XP_020937243.1 (cytoplasmic dynein 1 heavy chain 1), Sus scrofa

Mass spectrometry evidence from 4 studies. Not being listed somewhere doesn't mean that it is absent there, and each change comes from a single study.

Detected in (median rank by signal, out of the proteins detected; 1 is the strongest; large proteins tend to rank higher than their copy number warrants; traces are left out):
* mandibular alveolar bone: no. 130 of 400 (1 study)
* skeletal muscle (thigh): no. 270 of 1700 (1 study)
* maxillary alveolar bone: no. 140 of 430 (1 study)
* skeletal muscle (upper arm): no. 290 of 1600 (1 study)
* skeletal muscle: no. 380 of 1800 (2 studies, 320 to 440)
* muscle satellite cells: no. 480 of 2700 (1 study)
* heart: no. 340 of 1300 (2 studies, 220 to 460)
* biceps femoris muscle: no. 580 of 910 (1 study)
* triceps brachii muscle: no. 660 of 950 (1 study)

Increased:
* DMD exon 52 deletion vs wild type, 4 months old, in skeletal muscle of domestic pigs: 5.3x (n=4)